**Oryza sativa ABCG53 ABC transporter G family member 53**

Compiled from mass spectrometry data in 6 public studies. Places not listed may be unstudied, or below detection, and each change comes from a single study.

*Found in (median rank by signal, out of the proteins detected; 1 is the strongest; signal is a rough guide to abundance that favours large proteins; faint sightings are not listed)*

- leaf (Oryza sativa with Magnaporthe oryzae); #990 of 2300 (1 study)
- shoot (Oryza sativa with Rhizoctonia solani); #1500 of 4300 (1 study)
- shoot; #1600 of 4300 (1 study)
- leaf; #2000 of 6800 (4 studies, 1700 to 4700)

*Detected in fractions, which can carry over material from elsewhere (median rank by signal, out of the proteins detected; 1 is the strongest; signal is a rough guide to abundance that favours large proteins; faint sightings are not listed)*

- leaf, plasma membrane; #140 of 2000 (1 study)
- shoot, extracellular vesicles (Oryza sativa with Rhizoctonia solani); #360 of 3300 (1 study)
- shoot, extracellular vesicles; #510 of 3900 (1 study)